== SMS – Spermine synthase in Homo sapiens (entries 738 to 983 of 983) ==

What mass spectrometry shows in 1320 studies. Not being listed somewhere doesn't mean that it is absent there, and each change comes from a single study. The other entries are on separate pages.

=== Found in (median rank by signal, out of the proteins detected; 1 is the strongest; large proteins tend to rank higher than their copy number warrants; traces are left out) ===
• CuFi-5 cells [no. 2100 of 3700 (1 study)]
• rectal cancer [no. 2200 of 4000 (1 study)]
• CD4+CCR6+ T cells [no. 2400 of 5000 (1 study)]
• exocrine pancreas parenchyma [no. 2700 of 5900 (1 study)]
• monocytes (Homo sapiens with Zika virus) [no. 1900 of 2800 (1 study)]
• brainstem organoids [no. 1900 of 3000 (1 study)]
• HFF-1 cells [no. 2400 of 4700 (4 studies, 1500 to 3100)]
• NB1 cells [no. 3200 of 8300 (2 studies, 2500 to 4000)]
• cultured adipocytes [no. 2700 of 6000 (1 study)]
• alveolar type 2 epithelial cells [no. 1800 of 2600 (1 study)]
• hepatic stellate cells [no. 2800 of 6400 (1 study)]
• thyroid gland [no. 2300 of 4100 (2 studies, 2100 to 2500)]
• epidermis of skin equivalent [no. 2200 of 3700 (1 study)]
• EA.hy926 cells [no. 3200 of 7900 (2 studies, 1100 to 5300)]
• melanoma tumor [no. 1900 of 2700 (1 study)]
• tonsil [no. 2600 of 5000 (1 study)]
• heart [no. 2400 of 4200 (3 studies, 980 to 2500)]
• naive T cells [no. 2800 of 5400 (1 study)]
• skeletal muscle myotubes [no. 2200 of 3600 (1 study)]
• hepatocytes [no. 2200 of 3500 (5 studies, 2000 to 2500)]
• substantia nigra [no. 2700 of 5000 (2 studies)]
• right atrial appendage [no. 2400 of 3900 (1 study)]
• soleus muscle [no. 2600 of 4700 (2 studies, 1300 to 3900)]
• valve interstitial cells [no. 3400 of 7600 (1 study)]
• CD8+ CAR-T cells [no. 3100 of 6400 (1 study)]
• intermediate monocytes [no. 2500 of 4100 (1 study)]
• C3A cells [no. 2300 of 3400 (1 study)]
• pancreatic stroma [no. 2900 of 5300 (1 study)]
• pelvis bone marrow [no. 3000 of 5500 (1 study)]
• honeycomb cyst airway [no. 2400 of 3500 (1 study)]
• HFF-1 cells (Homo sapiens with Human betaherpesvirus 5) [no. 2900 of 5100 (1 study)]
• NCI-H929 cells [no. 3800 of 8500 (1 study)]
• skin tumor [no. 3300 of 6500 (1 study)]
• exocrine pancreas [no. 3300 of 5800 (2 studies, 2500 to 4100)]
• liver sinusoidal endothelial cells [no. 3700 of 6800 (1 study)]
• HEK293T cells (Homo sapiens with Severe acute respiratory syndrome coronavirus 2) [no. 3200 of 5200 (1 study)]
• skull bone marrow [no. 3000 of 4300 (1 study)]
• KM12L4a cells [no. 3400 of 5600 (1 study)]
• craniopharyngioma [no. 3300 of 5300 (1 study)]
• fibroblasts (Homo sapiens with Human betaherpesvirus 5) [no. 4000 of 6900 (1 study)]
• PEO1 cells [no. 4300 of 6300 (1 study)]
• Flp-In T-REx 293 cells [no. 5000 of 8300 (1 study)]

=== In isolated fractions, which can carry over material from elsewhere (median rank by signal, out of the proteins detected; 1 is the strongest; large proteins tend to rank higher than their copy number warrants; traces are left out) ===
• seminal plasma, extracellular vesicles [no. 71 of 2200 (1 study)]
• fibroblasts, cytosol (Homo sapiens with Murine respirovirus) [no. 320 of 5900 (1 study)]
• fibroblasts, cytosol [no. 330 of 6100 (1 study)]
• MIA PaCa-2 cells, culture medium [no. 240 of 2600 (2 studies)]
• MDA-MB-231 cells, cytosol [no. 370 of 4200 (1 study)]
• retina, lysis buffer extract [no. 380 of 4400 (1 study)]
• IMR-90 cells, soluble fraction [no. 510 of 7100 (1 study)]
• Man-13 embryonic stem cells, culture medium [no. 310 of 2300 (1 study)]
• NCI-H2081 cells, culture medium [no. 250 of 1400 (1 study)]
• IMR-90 cells, insoluble fraction [no. 570 of 7300 (1 study)]
• MIA PaCa-2 cells, soluble fraction [no. 300 of 2000 (1 study)]
• HEK293 cells, cytosol [no. 430 of 3500 (1 study)]
• iPSC-derived cortical neurons, insoluble fraction [no. 430 of 3200 (1 study)]
• iPSC-derived astrocytes, extracellular vesicles [no. 460 of 3600 (1 study)]
• retina, RIPA buffer extract [no. 520 of 4600 (1 study)]
• lung fibroblasts, extracellular matrix [no. 230 of 850 (1 study)]
• PANC-1 cells, culture medium [no. 420 of 2800 (1 study)]
• iPSC-derived astrocytes, culture medium [no. 450 of 3100 (1 study)]
• MDA-MB-231 cells, sheddome supernatant [no. 370 of 2100 (1 study)]
• Expi293F cells, extracellular vesicles [no. 430 of 2900 (1 study)]
• pancreatic cancer cell lines, culture medium [no. 530 of 4100 (1 study)]
• glioblastoma cells, culture medium [no. 410 of 2300 (2 studies, 350 to 480)]
• HBEC34-KT cells, culture medium [no. 330 of 1400 (1 study)]
• iPSC-derived astrocytes, extracellular vesicles (Homo sapiens with JC polyomavirus) [no. 530 of 3600 (1 study)]
• LAPC-4 cells, extracellular vesicles [no. 680 of 5600 (1 study)]
• MDA-MB-231 cells, culture medium [no. 500 of 3000 (1 study)]
• U937 cells, culture medium [no. 420 of 2100 (1 study)]
• lung cancer cell lines, culture medium [no. 600 of 4100 (1 study)]
• RKO cells, culture medium [no. 450 of 2200 (1 study)]
• HCT116 cells, cytoplasm [no. 530 of 3000 (2 studies, 450 to 600)]
• pancreatic ductal adenocarcinoma cells, secretome [no. 540 of 3100 (1 study)]
• Huh7 cells, cytoplasm [no. 740 of 5700 (1 study)]
• K562 cells, NP-40-soluble fraction [no. 760 of 5400 (1 study)]
• Caco-2 cells, culture medium [no. 470 of 2000 (1 study)]
• vascular smooth muscle cells, extracellular vesicles [no. 660 of 3900 (1 study)]
• Jurkat cells, extracellular vesicles [no. 750 of 4600 (1 study)]
• bronchoalveolar lavage fluid, depleted of abundant proteins [no. 460 of 1700 (1 study)]
• Huh7 cells, culture medium [no. 430 of 1400 (1 study)]
• iPSC-derived motor neurons, synaptosomes [no. 680 of 3300 (1 study)]
• fetal cortex cerebroids, cellular CHAPS-soluble fraction [no. 620 of 2700 (1 study)]
• colorectal cancer cell lines, culture medium [no. 760 of 4100 (1 study)]
• HEK293 cells, soluble fraction [no. 790 of 4300 (1 study)]
• MCF7 cells, extracellular vesicles [no. 630 of 2600 (1 study)]
• HUVEC, culture medium [no. 700 of 3100 (1 study)]
• HEK293F cells, cytosol [no. 680 of 2900 (1 study)]
• HCT116 cells, culture medium [no. 630 of 2500 (1 study)]
• hippocampus, lysis buffer extract [no. 860 of 4300 (1 study)]
• 16HBE14o- cells, microvesicles [no. 820 of 3800 (1 study)]
• cancer-associated fibroblasts, culture medium [no. 850 of 4100 (1 study)]
• PANC-1 cells, extracellular vesicles [no. 670 of 2500 (1 study)]
• MDA-MB-231 cells, extracellular vesicles [no. 620 of 2100 (1 study)]
• LS1034 cells, culture medium [no. 1000 of 5700 (1 study)]
• engineered vascular tissue, soluble extract [no. 1300 of 8100 (1 study)]
• neuroblastoma xenograft, plasma membrane [no. 1000 of 4400 (1 study)]
• SW480 cells, culture medium [no. 1100 of 5100 (1 study)]
• hippocampus, RIPA buffer extract [no. 990 of 4200 (1 study)]
• HEK293F cells, cytoplasm [no. 1200 of 5700 (1 study)]
• engineered vascular tissue, ECM-enriched extract (guanidine) [no. 1400 of 7800 (1 study)]
• 16HBE14o- cells, microvesicles (Homo sapiens with Mycobacteroides abscessus) [no. 1100 of 4500 (1 study)]
• NGP cells, plasma membrane [no. 1200 of 5500 (1 study)]
• BEAS-2B cells, cytoplasm [no. 1000 of 3800 (1 study)]
• naive pluripotent stem cells, chromatin [no. 1400 of 5600 (1 study)]
• BLaER1 cells, chromatin [no. 1300 of 4800 (1 study)]
• iPSC-derived cardiac fibroblast matrix, decellularized extracellular matrix [no. 1600 of 5700 (1 study)]

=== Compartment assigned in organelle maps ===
• cytosol [U2OS cells, Flp-In 293 cells, HFFF2 cells, HEK293 cells, SGBS adipocytes, SGBS preadipocytes, iNeurons, iPSC-CMs, CFBE41o- cells, A549 cells]

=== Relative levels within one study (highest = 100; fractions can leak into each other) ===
• pleura cancer cell lines 100, kidney cancer cell lines 75, thyroid cancer cells 68, skin cancer cell lines 65, down to bone cancer cell lines 29
• HCC1954 cells 100, BT-549 cells 85, MCF7 cells 70, LCC2 cells 68, down to HCC1187 cells 43
• MDA-MB-157 cells 100, SUM149PT cells 89, HCC1419 cells 67, BT-20 cells 60, down to CAL-51 cells 29
• induced pluripotent stem cells 100, neural progenitor cells 47, cortical neurons 31
• induced pluripotent stem cells 100, foreskin fibroblasts 82, embryoid bodies 57
• embryonic stem cells 100, embryoid bodies 81, foreskin fibroblasts 53
• U-937 cells 100, SET-2 cells 92, ME-1 cells 83, PL-21 cells 71, down to THP-1 cells 26
• SH-4 cells 100, SK-MEL-3 cells 35, A375 cells 28, SK-MEL-1 cells 24, down to G-361 cells 15
• COR-L24 cells 100, SU.86.86 cells 29, TT cells 24, KYSE-270 cells 23
• MIA PaCa-2 cells 100, PL45 cells 87, AsPC-1 cells 41, Hs 766T cells 27
• embryonic stem cells 100, 2102Ep cells 12, foreskin fibroblasts 1
• SK-N-AS cells 100, CAL-33 cells 100, Jurkat cells 52, HEK293T cells 46
• RPE1 cells 100, HCT116 cells 76, U2OS cells 75, HEK293T cells 36
• SNU-182 cells 100, HLF cells 40, HLE cells 40, SNU-387 cells 26, down to HuH-1 cells 9
• SK-MEL-147 cells 100, NCI-H1975 cells 89, A431 cells 64, SK-MEL-2 cells 62, down to Jurkat cells 28
• SW1990 cells 100, Panc 10.05 cells 78, MIA PaCa-2 cells 63, PANC-1 cells 56, down to AsPC-1 cells 26
• SNU-182 cells 100, HLF cells 40, HLE cells 40, SNU-387 cells 25, down to HuH-1 cells 9
• PANC-1 cells 100, PANC-1 and stellate cell co-culture 83, pancreatic stellate cells 17
• PANC-1 cells 100, PANC-1 and stellate cell co-culture 91, pancreatic stellate cells 37
• SK-OV-3 cells 100, JHOC-5 cells 83, ES-2 cells 64, KURAMOCHI cells 58, down to A2780 cells 19
• fractions of neural stem cells: cytosol 100, whole 91, nucleus 27
• MDA-MB-231 cells 100, BT-549 cells 48, MCF10A cells 33

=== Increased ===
• extracellular vesicles isolated from human amniotic fluid | term vs second trimester gestation | 1.8-fold (n=6)
• human bone marrow reticulocytes vs human circulating reticulocytes isolated from peripheral blood | bone marrow (immature) reticulocytes vs circulating reticulocytes | 2.4-fold (n=4)
• brain organoids derived from human induced pluripotent stem cells | prototypic OROV BeAn infection vs mock | 1.6-fold (n=3)
• surgically resected breast tissue from patients with triple-negative breast cancer | triple-negative breast tumor vs matched adjacent non-tumor tissue | 1.6-fold (n=9)
• human Calu-3 cells | SARS-CoV-2 infection (24 h) vs mock | 1.9-fold (n=3)
• brain microvessels isolated from post-mortem human cortex | development group (neonates and infants) vs children and adults | 5.3-fold (n=10)
• 10-week cortical organoids differentiated from human induced pluripotent stem cells vs human induced pluripotent stem cells (UCLiOO017-A-1 line) | cortical organoids (IDMA medium) vs undifferentiated iPSCs | 2.4-fold (n=3)
• 10-week cortical organoids differentiated from human induced pluripotent stem cells vs human induced pluripotent stem cells (UCLiOO017-A-1 line) | cortical organoids (BrainPhys medium) vs undifferentiated iPSCs | 2.6-fold (n=3)
• microdissected parenchymal regions of pancreas from pancreatic ductal adenocarcinoma patients | neoplastic parenchyma vs histologically healthy acinar parenchyma | 2.1-fold (n=9)
• human HEK293 cells | ATP5F1B knockout vs wild type | 1.7-fold (n=3)
• human HEK293T cells | 15 µM BI8626 (24 h) vs DMSO vehicle | 1.7-fold (n=4)
• immature hepatocytes (day 16 of differentiation) derived from human embryonic stem cells | HNF4A DNA-binding domain deletion vs wild type, at day 16 | 1.5-fold (n=4)
• human HFF-1 foreskin fibroblast cells | monkeypox virus infection (12 h) vs mock infection (12 h) | 2.3-fold (n=5)
• human HT-29 colorectal adenocarcinoma cells | 25 µM mitragynine (24 h) vs DMSO vehicle | 3.7-fold (n=5)
• human HT-29 colorectal adenocarcinoma cells | 50 µM mitragynine (24 h) vs DMSO vehicle | 3.5-fold (n=5)
• day-12 induced neurons derived from human H9 embryonic stem cells | FAM134A/B/C, TEX264 and CCPG1 quintuple knockout vs wild type | 1.4-fold (n=3)
• human induced pluripotent stem cells 201B7 vs human dermal fibroblasts HDF1388 in culture | iPSC 201B7 vs parental dermal fibroblasts | 2.5-fold (n=3)
• lysosomes isolated by Lyso-IP from human K562 CRISPRi cells (total lysosomal extract) | ATP6V1E1 knockdown vs non-targeting control | 1.4-fold (n=3)
• human LNCaP cells grown in charcoal-stripped serum medium | 10 nM R1881 vs ethanol vehicle | 5-fold (n=3)
• early-stage non-small cell lung cancer tumours | large cell neuroendocrine carcinoma vs adenocarcinoma | 1.5-fold (n=10)
• human MDA-MB-231 breast cancer cells vs human MCF-10A breast epithelial cells | MDA-MB-231 triple-negative breast cancer cells vs non-tumorigenic MCF-10A cells | 3-fold (n=9)
• primary human monocyte-derived macrophages differentiated in vitro from blood CD14+ monocytes | M2c (M-CSF, then IL-10) vs M1 (GM-CSF, then LPS and IFN-γ) | 2.3-fold (n=4)
• hSYN1::dTomato-positive cells FACS-sorted from telencephalic organoids grown from human H9 dual reporter stem cells | day 120 vs day 40 in hSYN1::dTomato+ neurons | 1.7-fold (n=3)
• human PaTu-8902 pancreatic cancer cells | 5 uM brequinar (7 days) vs DMSO | 1.3-fold (n=3)
• human induced pluripotent stem cell-derived retinal pigment epithelium monolayers | 48 h after enzymatic dissociation vs undissociated monolayer | 1.8-fold (n=3)
• human SH-SY5Y neuroblastoma cells | differentiated vs undifferentiated, wild type | 1.7-fold (n=3)
• laser-microdissected grey matter of temporal cortex from human post-mortem brain | semantic dementia vs non-demented controls | 1.5-fold (n=22)
• human VCaP prostate cancer cells after 2 days in hormone-deprived medium | 1 nM R1881 for 14 h vs DMSO | 1.5-fold (n=3)
• human VCaP prostate cancer cells after 2 days in hormone-deprived medium | 1 nM R1881 for 28 h vs DMSO | 1.9-fold (n=3)

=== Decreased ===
• human ASC/TERT1 adipose-derived mesenchymal stem cells carrying an empty vector | osteogenic induction for 14 days vs growth medium (day 0), mock control cells | 1.7-fold (n=3)
• human ASC/TERT1 adipose-derived mesenchymal stem cells carrying a control shRNA vector | osteogenic induction for 14 days vs growth medium (day 0), control shRNA cells | 2.1-fold (n=3)
• human cerebral organoids derived from stem cells | day 25 vs day 0 of differentiation | 1.4-fold (n=4)
• human cerebral organoids derived from stem cells | day 120 vs day 0 of differentiation | 1.4-fold (n=4)
• cultured human cells | STM METTL3 inhibitor vs DMSO | 1.5-fold (n=4)
• human neural stem cells differentiated in culture for 14 days vs human neural stem cells in culture | 14 days of differentiation (PBS) vs undifferentiated | 1.9-fold (n=3)
• human neocortex-derived neuroepithelial stem cell cultures | 30 days of differentiation vs undifferentiated stem cells | 4.1-fold (n=3)
• human neocortex-derived neuroepithelial stem cell cultures | 60 days of differentiation vs undifferentiated stem cells | 5.6-fold (n=3)
• human neocortex-derived neuroepithelial stem cell cultures | 90 days of differentiation vs undifferentiated stem cells | 4-fold (n=3)
• human neocortex-derived neuroepithelial stem cell cultures | 120 days of differentiation vs undifferentiated stem cells | 10-fold (n=2)
• human DLD-1 colorectal cancer cells | WEHI-092 (10 µM, 6 h) vs DMSO | 1.5-fold (n=5)
• human DLD-1 colorectal adenocarcinoma cells | WEHI-092 (6 h) vs DMSO | 1.5-fold (n=5)
• embryoid bodies differentiated from human hi12 iPSCs vs human hi12 induced pluripotent stem cells | embryoid bodies vs iPSCs | 1.7-fold (n=3)
• frontal cortex tissue homogenates from human donors | Alzheimer's disease (Braak 4-6) vs non-demented controls (Braak 0-3) | 1.6-fold (n=30)
• frontal cortex tissue homogenates from human donors | cerebral amyloid angiopathy vs non-demented controls (Braak 0-3) | 1.6-fold (n=5)
• human HCC827 lung adenocarcinoma cells | gefitinib-resistant HCC827/GR vs parental HCC827 | 1.6-fold (n=3)
• human HCT116 colorectal cancer cells | CSC-enriched spheroids in serum-free 3D culture vs adherent parental cells in serum-containing medium | 1.5-fold (n=3)
• human Flp-In T-REx HEK293 cells inducibly expressing V5-FLAG-tagged GCase or empty vector | L444P GCase overexpression vs empty vector | 1.3-fold (n=2)
• human induced pluripotent stem cells undergoing hepatogenic differentiation | day 12 of hepatogenic differentiation vs day 0 undifferentiated | 1.9-fold (n=4)
• human HFFF-TERT fibroblasts | MG132 (from 2 h after infection) vs no MG132, in vaccinia virus infection at 12 h | 1.4-fold (n=3)
• human HT-1080 cells | PSTK knockout vs wild type | 1.6-fold (n=5)
• human HT-1080 cells | PSTK knockout vs wild type, both treated with BSO | 1.5-fold (n=5)
• human hTERT RPE-1 retinal pigment epithelial cells | ionizing radiation-induced senescence vs proliferating cells | 1.7-fold (n=4)
• H9 human embryonic stem cells differentiating into induced neurons by NGN2 induction | day 1 vs day 0 of neuronal differentiation | 1.5-fold (n=2)
• H9 human embryonic stem cells differentiating into induced neurons by NGN2 induction | day 2 vs day 0 of neuronal differentiation | 1.8-fold (n=2)
• H9 human embryonic stem cells differentiating into induced neurons by NGN2 induction | day 4 vs day 0 of neuronal differentiation | 2.6-fold (n=2)
• H9 human embryonic stem cells differentiating into induced neurons by NGN2 induction | day 6 vs day 0 of neuronal differentiation | 2.8-fold (n=2); this study has 3 more such comparisons
• infrarenal abdominal aorta tissue from human adults | aneurysm tissue without thrombus vs control aorta | 2.9-fold (n=5)
• human KOLF2.1J iPSCs differentiated into neurons in culture | day 3 of neuronal differentiation vs undifferentiated iPSCs | 1.8-fold (n=5)
• human KOLF2.1J iPSCs differentiated into neurons in culture | day 7 of neuronal differentiation vs undifferentiated iPSCs | 2.1-fold (n=5)
• human NGN3-inducible iPSC-derived neurons (NGN3m line) differentiated in culture | day 3 vs day 0 of doxycycline-induced NGN3 differentiation | 1.6-fold (n=3)
• human NGN3-inducible iPSC-derived neurons (NGN3m line) differentiated in culture | day 5 vs day 0 of doxycycline-induced NGN3 differentiation | 2.4-fold (n=3)
• human Ff-I01 iPSCs differentiated into hepatocyte-like cells in 2D culture | day 4 of differentiation vs day 0 iPSCs | 1.4-fold (n=2)
• human Ff-I01 iPSCs differentiated into hepatocyte-like cells in 2D culture | day 7 of differentiation vs day 0 iPSCs | 3.2-fold (n=3)
• human Ff-I01 iPSCs differentiated into hepatocyte-like cells in 2D culture | day 9 of differentiation vs day 0 iPSCs | 3-fold (n=3)
• human Ff-I01 iPSCs differentiated into hepatocyte-like cells in 2D culture | day 11 of differentiation vs day 0 iPSCs | 3.3-fold (n=3); this study has 3 more such comparisons
• immortalized human KM155C25 skeletal muscle satellite cells | differentiation day 3 (72 h) vs proliferating myoblasts (day -1) | 1.3-fold (n=3)
• immortalized human KM155C25 skeletal muscle satellite cells | differentiation day 4 (96 h) vs proliferating myoblasts (day -1) | 1.4-fold (n=3)
• surface proteins of human monocyte-derived macrophages differentiated in culture from CD14+ blood monocytes | interferon gamma (M1 polarisation) vs M-CSF-only control | 2.1-fold (n=2)
• surface proteins of human monocyte-derived macrophages differentiated in culture from CD14+ blood monocytes | interleukin-4 (M2a polarisation) vs M-CSF-only control | 2.1-fold (n=2)
• in vitro polarized macrophages derived from blood monocytes of healthy donors | M1 polarization (LPS + IFN-gamma) vs M2 polarization (IL-4 + IL-13) | 2.7-fold (n=3)
• immortalized human skeletal muscle cells (7304.1 line) in differentiation medium vs immortalized human skeletal muscle cells (7304.1 line) in proliferation medium | differentiation medium vs proliferation medium | 1.5-fold (n=3)
• primary human myotubes differentiated in culture from skeletal muscle myoblasts in serum-free medium | day 10 vs day 1 of differentiation, with IGF1 | 1.8-fold (n=4)
• pancreatic cells differentiated in vitro from human embryonic stem cell line HUES8 | day 59 duct-like organoids vs day 13 pancreatic progenitors | 1.3-fold (n=3)
• human ReNcell neural stem cells differentiated into neurons | day 3 vs day 0 of neuronal induction, 2D culture | 1.4-fold (n=2)
• human ReNcell neural stem cells differentiated into neurons | day 8 vs day 0 of neuronal induction, 2D culture | 1.7-fold (n=2)
• human ReNcell neural stem cells differentiated into neurons | day 18 vs day 0 of neuronal induction, 2D culture | 2-fold (n=2)
• human ReNcell neural stem cells differentiated into neurons | day 3 vs day 0 of neuronal induction, 3D culture | 1.4-fold (n=2); this study has 2 more such comparisons
• in vitro differentiated human SGBS adipocytes | 10 µM TBBPS vs DMSO (4 days) | 1.5-fold (n=4)
• human SW620 colorectal cancer cells | oxaliplatin vs untreated, both with OGT knockdown | 2-fold (n=3)
• human thymus tissue | type B3 thymoma vs type A thymoma | 2.5-fold (n=5)
• human U251 glioblastoma cells under continuous temozolomide treatment | temozolomide for 6 days vs untreated | 2-fold (n=5)
• culture supernatant of human U937 cells | TNF plus Smac mimetic plus IDN-6556 (3 h) vs untreated | 1.8-fold (n=4)

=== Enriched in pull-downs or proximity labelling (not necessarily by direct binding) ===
• anti-FLAG pull-downs from human 293 cells transfected with FLAG-AK2 vs anti-FLAG pull-downs from human 293 cells transfected with empty vector | FLAG-AK2 pull-down vs empty vector pull-down, both SDA crosslinked in cells | 2.8-fold (n=3)
• pull-downs with recombinant K57A-Rlig1 from lysates of human HEK293 Rlig1-knockout cells vs pull-downs with beads alone from lysates of human HEK293 Rlig1-knockout cells | K57A-Rlig1 pull-down vs bead control, menadione-treated cells | quantified only in K57A-Rlig1 (n=3)
• acyl-biotin exchange streptavidin pull-downs from human HEK293 cells | hydroxylamine-treated (S-palmitoylated protein enrichment) vs no hydroxylamine control | quantified only in hydroxylamine (n=4)
• Strep affinity pull-downs from human HEK293T cells | TwinStrep-AMPK alpha1 pull-down vs vector control pull-down | 35-fold (n=3)
• streptavidin pull-downs of cell-surface proximity-labelled human MEL562 melanoma cells | TLR7 probe vs IgG control | 14-fold (n=3)
• TNF receptor complexes pulled down with TNF from human melanoma cells | biotinylated TNF pulldown vs unlabeled TNF control | 2.2-fold (n=3)
• anti-FLAG pull-downs from human SW480 colon cancer cells | Flag-Tet2CD pull-down vs empty vector pull-down | quantified only in SW480 Tet2CD (n=3, technical repeats)

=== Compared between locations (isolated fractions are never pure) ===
• Homo sapiens | embryonal carcinoma cells vs foreskin fibroblasts | 34-fold higher (n=3)
• guanidine-HCl extracts of thoracic aortic aneurysm tissue from patients | anion exchange early peak vs protein extract | 6.2-fold higher (n=3)
• guanidine-HCl extracts of thoracic aortic aneurysm tissue from patients | anion exchange late peak vs early peak | 2.6-fold lower (n=3)
• archival FFPE triple-negative breast cancer tissue, laser-microdissected cellular neighborhoods | immune-enriched vs tumor-enriched cellular neighborhood | 1.9-fold higher (n=4)
• Homo sapiens CD4+ T cells | nucleus vs cytosol, resting cells | 5.7-fold lower (n=3)
• Homo sapiens CD4+ T cells | membrane/organelle fraction vs cytosol, resting cells | 4.3-fold lower (n=3)
• cortical brain tissue of healthy adult humans | isolated cerebral vessels vs bulk cortical tissue | 6-fold lower (n=4)
• Homo sapiens cultured cells | nucleus vs cytoplasm in mock-infected cells | 93-fold lower (n=4)
• Homo sapiens | cultured fibroblasts vs cultured keratinocytes | 3.5-fold higher (n=5)
• Homo sapiens | embryonic stem cells vs foreskin fibroblasts | 110-fold higher (n=3)
• Homo sapiens | fibroblasts vs embryonic stem cells | 2.1-fold lower (n=3)
• Homo sapiens | foreskin fibroblasts vs H9 embryonic stem cells | 1.9-fold lower (n=3)
• Homo sapiens HEK293F cells | nuclear fraction vs cytoplasmic fraction | quantified only in cytoplasm input (n=4)
• human HEK293T cells expressing cleavable epitope-tagged REEP5 | microsomes vs cell lysate | 1.5-fold lower (n=3)
• Homo sapiens | HLE cells vs PH5CH hepatocytes | 3.7-fold higher (n=3)
• Homo sapiens | hiPS cells vs HEK293 cells, both carrying inducible KRAB-dCas9 | 3.8-fold higher (n=3)
• extracellular vesicles from conditioned medium of human Jurkat cells | 100,000 g pellet vs 10,000 g pellet | 1.6-fold lower (n=3)
• Homo sapiens | KURAMOCHI vs NIHOVCAR3 cells | 2.2-fold higher (n=6)
• Homo sapiens | KURAMOCHI vs CAOV3 cells | 1.6-fold higher (n=6)
• serum-free conditioned medium of human MRC5 lung fibroblasts | extracellular vesicle fraction vs soluble factor fraction | 2.4-fold lower (n=5)
• human neural stem cells | nucleus vs whole cell input | 2.9-fold lower (n=4)
• human neural stem cells | nucleus vs cytosol | 3.5-fold lower (n=4)
• Homo sapiens | hSYN1::dTomato+ neurons vs SOX2::EGFP+ progenitors at day 120 | 1.5-fold higher (n=3)
• Homo sapiens | PC3 vs 22RV1 cells, both vehicle controls in full medium | 3.3-fold higher (n=2)
• human SW480 colorectal cancer cells | small extracellular vesicles vs cell lysate | 1.5-fold lower (n=3)
• human SW480 colorectal cancer cells | small membrane-bound remnants vs cell lysate | 1.6-fold lower (n=3)
• human SW620 colorectal cancer cells | small extracellular vesicles vs cell lysate | 1.8-fold lower (n=3)
• Homo sapiens trophectoderm stem cells | extracellular vesicles vs whole cell lysate | 1.7-fold higher (n=6)